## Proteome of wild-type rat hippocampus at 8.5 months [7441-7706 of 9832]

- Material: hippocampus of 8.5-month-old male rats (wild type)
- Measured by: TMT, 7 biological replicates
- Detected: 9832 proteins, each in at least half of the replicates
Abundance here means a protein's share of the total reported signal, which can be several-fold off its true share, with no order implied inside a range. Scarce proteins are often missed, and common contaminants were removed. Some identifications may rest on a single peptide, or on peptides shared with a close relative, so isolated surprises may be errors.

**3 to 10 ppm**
- Abcc5 ATP-binding cassette sub-family C member 5
- Acap2 Arf-GAP with coiled-coil, ANK repeat and PH domain-containing protein
- Ache Acetylcholinesterase
- Aff4 ALF transcription elongation factor 4
- Alg1 Chitobiosyldiphosphodolichol beta-mannosyltransferase
- Amacr Alpha-methylacyl-CoA racemase
- Amd1 S-adenosylmethionine decarboxylase proenzyme
- Anapc13 Anaphase-promoting complex subunit 13
- Ankh ANKH inorganic pyrophosphate transport regulator
- Ankrd13c Ankyrin repeat domain-containing protein 13C
- Apaf1 Apoptotic protease-activating factor 1
- Apoc3
- Aptx Aprataxin
- Arhgap22 Rho GTPase activating protein 22
- Arid4a AT-rich interactive domain-containing protein 4A
- Atg14 Beclin 1-associated autophagy-related key regulator
- Atp12a Sodium/potassium-transporting ATPase subunit alpha
- Atxn1l Ataxin 1 like
- Axl Tyrosine-protein kinase receptor UFO
- Bbip1 BBSome interacting protein 1
- Bcl9
- Blnk B-cell linker protein
- Bloc1s3 Biogenesis of lysosome-related organelles complex 1 subunit 3
- Brd8 Bromodomain-containing protein 8
- C2cd2l C2CD2-like
- C5h8orf34 Similar to human chromosome 8 open reading frame 34
- C7h22orf23 Uncharacterized protein
- Cacna1c Voltage-dependent L-type calcium channel subunit alpha
- Camk1g Calcium/calmodulin-dependent protein kinase type 1G
- Casc3 Protein CASC3
- Casp7
- Cbfa2t2 CBFA2/RUNX1 partner transcriptional co-repressor 2
- Ccdc110 Ccdc110 protein
- Ccdc59 Coiled-coil domain containing 59
- Cdc42se1 CDC42 small effector protein 1
- Cdk5rap1 Mitochondrial tRNA methylthiotransferase CDK5RAP1
- Cdkn2c Cyclin-dependent kinase 4 inhibitor C
- Celsr3 Cadherin EGF LAG seven-pass G-type receptor 3
- Cep164 Centrosomal protein of 164 kDa
- Chadl Chondroadherin-like protein
- Ciita
- Cilp2 Cartilage intermediate layer protein 2
- Clec2g C-type lectin domain family 2, member G
- Clgn Calmegin
- Clip4
- Cntn5 Contactin-5
- Cntnap5b
- Coch Cochlin
- Col15a1 Collagen alpha-1(XV) chain
- Col25a1 Collagen type XXV alpha 1 chain
- Col4a6 Collagen type IV alpha 6 chain
- Cox11 Cytochrome c oxidase copper chaperone COX11
- Crabp2 Cellular retinoic acid-binding protein 2
- Crebl2 cAMP-responsive element-binding protein-like 2
- Dennd2a DENN domain containing 2A
- Dimt1
- Dlgap5 Dlgap5 protein
- Dnah1 Dynein axonemal heavy chain 1
- Dnajc17 DnaJ homolog subfamily C member 17
- Dnttip1 Deoxynucleotidyltransferase terminal-interacting protein 1
- Dnttip2 Deoxynucleotidyltransferase, terminal, interacting protein 2
- Drosha Ribonuclease 3
- Dusp28
- Egf Pro-epidermal growth factor
- Ehhadh Peroxisomal bifunctional enzyme
- Ehmt1 Euchromatic histone lysine methyltransferase 1
- Emg1 18S rRNA (pseudouridine(1248)-N1)-methyltransferase
- Ep400 E1A-binding protein p400
- Epc2 Enhancer of polycomb homolog
- Espn
- Etfrf1 Electron transfer flavoprotein regulatory factor 1
- Evpl Envoplakin
- Ext2 Exostosin glycosyltransferase 2
- Fam135b Family with sequence similarity 135, member B
- Fam76a
- Fam83h Family with sequence similarity 83, member H
- Fbxl17
- Fbxw2 F-box/WD repeat-containing protein 2
- Fgd2 FYVE, RhoGEF and PH domain containing 2
- Fgfbp1 Fibroblast growth factor binding protein 1
- Fkbp10 peptidylprolyl isomerase
- Foxred2 FAD-dependent oxidoreductase domain-containing protein 2
- Fuom Fucose mutarotase
- Golga7b Golgin A7 family, member B
- Golim4 Golgi integral membrane protein 4
- Gon7
- Gpatch11 G patch domain-containing protein 11
- Gpc3 Glypican-3
- Gpn3 GPN-loop GTPase 3
- Gpr89b G protein-coupled receptor 89B
- Grin3a Glutamate receptor
- Hbe2 Epsilon 2 globin
- Hck Tyrosine-protein kinase HCK
- Helz Probable helicase with zinc finger domain
- Hirip3 HIRA interacting protein 3
- Hspb6 Heat shock protein beta-6
- Idnk Probable gluconokinase
- Ifgga2l1 Interferon-gamma-inducible GTPase Ifgga3 protein
- Ifi30 Gamma-interferon-inducible lysosomal thiol reductase
- Il10 Interleukin-10
- Ints5 Integrator complex subunit 5
- Ints9 Integrator complex subunit 9
- Itgal Integrin subunit alpha L
- Itgb4 Integrin beta
- Itgb6 Integrin beta-6
- Kcnip1 Potassium voltage-gated channel interacting protein 1
- Kcnj6 G protein-activated inward rectifier potassium channel 2
- Kctd5 BTB/POZ domain-containing protein KCTD5
- Kctd7 BTB/POZ domain-containing protein KCTD7
- Kdm2a
- Kdm5a [histone H3]-trimethyl-L-lysine(4) demethylase
- Khdc3 KH domain-containing protein 3
- Klhdc7a Kelch domain containing 7A
- Klhl3 Kelch-like protein 3
- Knop1 Lysine-rich nucleolar protein 1
- Lhfpl2 LHFPL tetraspan subfamily member 2 protein
- LOC102546572 Zinc finger protein 709-like
- LOC103694908
- Lrfn4 Leucine-rich repeat and fibronectin type-III domain-containing protein 4
- Lrrc14 Leucine-rich repeat-containing protein 14
- Lzts2 Leucine zipper putative tumor suppressor 2
- Mboat2 Membrane-bound glycerophospholipid O-acyltransferase 2
- Mcoln1 Mucolipin TRP cation channel 1
- Med16 Mediator of RNA polymerase II transcription subunit 16
- Med24 Mediator of RNA polymerase II transcription subunit 24
- Mef2c Myocyte-specific enhancer factor 2C
- Men1 Menin
- Mettl15 12S rRNA N(4)-cytidine methyltransferase METTL15
- Mex3c Mex-3 RNA binding family member C
- Mkrn1 RING-type E3 ubiquitin transferase
- Mmp17 Matrix metallopeptidase 17
- Morc2 MORC family CW-type zinc finger 2
- Mrps18c Glycerol-3-phosphate acyltransferase 3
- Mrs2 Magnesium transporter MRS2 homolog, mitochondrial
- Msantd7 Myb/SANT DNA binding domain containing 7
- Mterf2 Transcription termination factor 2, mitochondrial
- Mthfsd Methenyltetrahydrofolate synthetase domain containing
- Mvb12a Multivesicular body subunit 12A
- Mx1 MX dynamin like GTPase 1
- Myadml2 Myeloid-associated differentiation marker-like protein 2
- Myo1g Myosin IG
- Myof Myoferlin
- Nacc2 Nucleus accumbens-associated protein 2
- Ndfip1 NEDD4 family-interacting protein 1
- Necab3 E2F transcription factor 1
- Nkrfl
- Nmb Neuromedin B
- Nsmce1 Non-structural maintenance of chromosomes element 1 homolog
- Nsun4 5-cytosine rRNA methyltransferase NSUN4
- Nt5c 5', 3'-nucleotidase, cytosolic
- Nts Neurotensin/neuromedin N
- Nuak1 non-specific serine/threonine protein kinase
- Oas1a 2'-5' oligoadenylate synthase
- Oasl2 2'-5'-oligoadenylate synthase-like protein 2
- Obi1 ORC ubiquitin ligase 1
- Ocln Occludin
- Or12e1 Olfactory receptor
- Otud6a ubiquitinyl hydrolase 1
- Oxld1 Oxidoreductase-like domain containing 1
- Paat ATPase PAAT
- Pan2 PAN2-PAN3 deadenylation complex catalytic subunit PAN2
- Paqr9
- Parn
- Pbx1
- Pdcd7 Programmed cell death 7
- Pex2 Peroxisome biogenesis factor 2
- Pex26
- Phc3 Polyhomeotic homolog 3
- Pik3ip1 Phosphoinositide-3-kinase-interacting protein 1
- Plekhg2 Pleckstrin homology and RhoGEF domain containing G2
- Plin5 Perilipin-5
- Plod1 Procollagen-lysine,2-oxoglutarate 5-dioxygenase 1
- Plscr4 Phospholipid scramblase
- Polr3b DNA-directed RNA polymerase subunit beta
- Pomk Protein O-mannose kinase
- Ppie Peptidyl-prolyl cis-trans isomerase E
- Ppip5k2 Inositol hexakisphosphate and diphosphoinositol-pentakisphosphate kinase
- Ppp1r42
- Ppp4r3a Protein phosphatase 4, regulatory subunit 3A
- Ppp4r3b Protein phosphatase 4, regulatory subunit 3B
- Prdm11 PR/SET domain 11
- Pxmp2 Peroxisomal membrane protein 2
- Qsox1 Sulfhydryl oxidase 1
- Rab11a Ras-related protein Rab-11A
- Rab5if RAB5 interacting factor
- Rai1 Retinoic acid induced 1
- Rbbp8 DNA endonuclease RBBP8
- Rbm7
- Rcn3
- Rft1 Protein RFT1 homolog
- Rfx3 Transcription factor RFX3
- Rgl1
- Rhpn2 Rhophilin-2
- Rin1 Ras and Rab interactor 1
- Rpl30l1 Large ribosomal subunit protein eL30
- Rpp38 Ribonuclease P/MRP 38 subunit (Human)
- Rps4x-ps13 Small ribosomal subunit protein eS4
- Rpusd1
- Rrp9 U3 small nucleolar RNA-interacting protein 2
- Rsbn1l Round spermatid basic protein 1-like
- Rsph10b Radial spoke head 10 homolog B
- Rusc2 AP-4 complex accessory subunit RUSC2
- Sar1a
- Satb1 DNA-binding protein SATB
- Scn3a Sodium channel protein
- Sdhaf3 Succinate dehydrogenase assembly factor 3, mitochondrial
- Serpina5 Serpin family A member 5
- Setd1a [histone H3]-lysine(4) N-methyltransferase
- Sfmbt2
- Shroom3 Shroom family member 3
- Siah1 E3 ubiquitin-protein ligase SIAH1
- Slc25a16
- Slc2a8 Solute carrier family 2, facilitated glucose transporter member 8
- Slc30a10 Solute carrier family 30, member 10
- Slc9b2 RCG28722, isoform CRA_a
- Smc2 Structural maintenance of chromosomes protein
- Smurf2 HECT-type E3 ubiquitin transferase
- Smyd4 Protein-lysine N-methyltransferase SMYD4
- Snx33 Sorting nexin
- Spa17
- Spmap2 Sperm microtubule associated protein 2
- St6galnac5
- Suds3 SDS3 homolog, SIN3A corepressor complex component
- Sult2b1 Sulfotransferase 2B1
- Synj1 Synaptojanin-1
- Tacr1 Substance-P receptor
- Tada3 Transcriptional adapter 3
- Taf10
- Tank TRAF family member-associated NFKB activator
- Tas2r117 Taste receptor type 2 member 117
- Tbc1d12 TBC1 domain family member 12
- Tbc1d20
- Tctn2 Cc1-3
- Tdg G/T mismatch-specific thymine DNA glycosylase
- Tlr7 Toll-like receptor 7
- Tm2d2 TM2 domain-containing protein 2
- Tmc2 Transmembrane channel-like protein
- Tmem165 Putative divalent cation/proton antiporter TMEM165
- Tmem168 Transmembrane protein 168
- Tmem59 Transmembrane protein 59
- Tnfaip8l2 Tumor necrosis factor alpha-induced protein 8-like protein 2
- Tprg1 Tumor protein p63 regulated 1
- Traf2 TNF receptor-associated factor
- Triqk Triple QxxK/R motif-containing protein
- Trmt1l tRNA (guanine(27)-N(2))-dimethyltransferase
- Tspan33 Tetraspanin
- Tyw1
- Tyw3 tRNA wybutosine-synthesizing protein 3 homolog
- Tyw5 tRNA-yW synthesizing protein 5
- U2af1l4 Splicing factor U2AF 26 kDa subunit
- Utp4 U3 small nucleolar RNA-associated protein 4 homolog
- Vangl1
- Wnt4 Protein Wnt-4
- Wrn Bifunctional 3'-5' exonuclease/ATP-dependent helicase WRN
- Xk XK-related protein
- Zbtb11 Zinc finger and BTB domain-containing protein 11
- Zc3h8 RCG27247
- Zcchc24 Zinc finger CCHC-type containing 24
- Zdhhc23 Palmitoyltransferase ZDHHC23
- Zfp322a Zinc finger protein 322a
- Zfp37-ps1 Zinc finger protein 37, pseudogene 1
- Zfp385c Zinc finger protein 385C
- Zfyve26 Zinc finger FYVE domain-containing protein 26
- Znf24 Zinc finger protein 24
- Znf454 Zinc finger protein 454
- Zpbp Zona pellucida binding protein